Bos taurus VDAC2 – Non-selective voltage-gated ion channel VDAC2

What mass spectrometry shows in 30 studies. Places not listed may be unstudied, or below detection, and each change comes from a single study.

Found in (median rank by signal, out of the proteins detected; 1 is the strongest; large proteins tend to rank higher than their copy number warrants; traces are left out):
- sperm | #20 of 1700 (3 studies, 10 to 24)
- myoblasts | #77 of 4800 (1 study)
- cumulus cells | #56 of 2100 (1 study)
- arcuate nucleus | #150 of 4300 (1 study)
- granulosa cells | #150 of 4100 (1 study)
- corpus luteum | #120 of 1700 (1 study)
- kidney | #210 of 5200 (1 study)
- MDBK cells (Bos taurus with Caprine alphaherpesvirus 1) | #180 of 3100 (1 study)
- blastocyst | #160 of 2200 (2 studies, 64 to 250)
- anterior pituitary | #240 of 3800 (1 study)
- MDBK cells | #230 of 3100 (1 study)
- embryo | #200 of 1700 (1 study)
- cerebral cortex | #170 of 1200 (1 study)
- endometrial epithelial cells | #250 of 1700 (1 study)
- rumen epithelium | #340 of 3000 (1 study)
- longissimus thoracis muscle | #160 of 600 (1 study)
- 4-6 cell embryo | #270 of 1600 (1 study)
- milk somatic cells | #270 of 1500 (1 study)
- testis | #490 of 4400 (1 study)
- liver | #210 of 720 (1 study)
- 8-12 cell embryo | #340 of 1600 (1 study)
- skeletal muscle | #260 of 940 (1 study)
- oocytes | #270 of 700 (2 studies, 150 to 380)

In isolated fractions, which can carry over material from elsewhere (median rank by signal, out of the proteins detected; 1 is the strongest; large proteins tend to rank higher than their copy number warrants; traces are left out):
- heart, mitochondria | #51 of 3500 (1 study)
- rod outer segments, membranes | #71 of 2900 (1 study)
- oviduct, decellularized extracellular matrix | #120 of 2500 (1 study)
- lens cortex, insoluble fraction | #100 of 1200 (1 study)
- endometrium, decellularized extracellular matrix | #130 of 1900 (1 study)
- ovarian cortex, decellularized extracellular matrix | #140 of 1900 (1 study)
- retinal rod outer segment discs, membranes | #76 of 380 (1 study)
- ovarian medulla, decellularized extracellular matrix | #210 of 2200 (1 study)
- liver, membranes | #180 of 1000 (1 study)

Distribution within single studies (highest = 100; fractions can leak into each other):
- oviduct decellularized extracellular matrix 100, endometrium decellularized extracellular matrix 70, ovarian cortex decellularized extracellular matrix 69, ovarian medulla decellularized extracellular matrix 45

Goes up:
- conventional differentiation medium vs undifferentiated myoblasts in myoblast medium, in primary bovine myoblast lines derived from skeletal muscle and expanded in culture: 2.3x (n=2)

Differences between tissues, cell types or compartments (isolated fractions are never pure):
- outer cortex region 1 vs outer cortex region 2, in insoluble fraction of lens cortex fiber cells from bovine lenses: 1.7x lower (n=4)
- outer cortex region 2 vs inner cortex, in insoluble fraction of lens cortex fiber cells from bovine lenses: 350x higher (n=4)
- ovarian cortex vs ovarian medulla, in Bos taurus decellularized extracellular matrix: 1.6x higher (n=10)